Title: Carnmt1 (Carnosine N-methyltransferase) in Rattus norvegicus

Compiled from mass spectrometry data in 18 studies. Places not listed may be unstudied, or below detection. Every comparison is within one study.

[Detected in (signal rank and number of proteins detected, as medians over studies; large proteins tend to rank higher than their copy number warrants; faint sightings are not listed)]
* muscle [#370 of 1400 (1 study)]
* skeletal muscle [#560 of 2600 (2 studies, 360 to 770)]
* primitive heart tube [#2500 of 7100 (1 study)]
* heart primordium [#2600 of 7200 (1 study)]
* heart [#2200 of 4600 (5 studies, 2000 to 3800)]
* heart left ventricle [#2100 of 3600 (2 studies, 1900 to 2200)]
* PC12 cells [#2300 of 3900 (1 study)]
* RCS cells [#2100 of 3400 (1 study)]
* INS-1 832/13 cells [#2200 of 3200 (1 study)]
* NR8383 cells [#3100 of 6000 (1 study)]
* R28 cells [#2800 of 4200 (1 study)]
* right ventricle [#3400 of 5300 (1 study)]
* INS-1E cells [#4900 of 10000 (1 study)]
* left ventricle [#3600 of 5400 (1 study)]
* right atrium [#3800 of 5700 (1 study)]
* left atrium [#3900 of 5600 (1 study)]

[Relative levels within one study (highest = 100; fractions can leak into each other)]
* skeletal muscle 100, heart 4, spleen 2, testis 1
* skeletal muscle 100, testis 5, lung 5, kidney 2
* fractions of INS-1E cells: cytoplasm 100, whole 46, nucleus 42, membranes 16

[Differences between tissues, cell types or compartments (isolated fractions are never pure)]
* cytoplasm vs total lysate [Rattus norvegicus INS-1E cells]: 1.6× higher (n=3)
* membrane fraction vs total lysate [Rattus norvegicus INS-1E cells]: 3.5× lower (n=3)
* skeletal muscle vs heart [Rattus norvegicus]: 34× higher (n=8, technical repeats)
* leg muscle vs kidney [Rattus norvegicus]: 43× higher (n=4)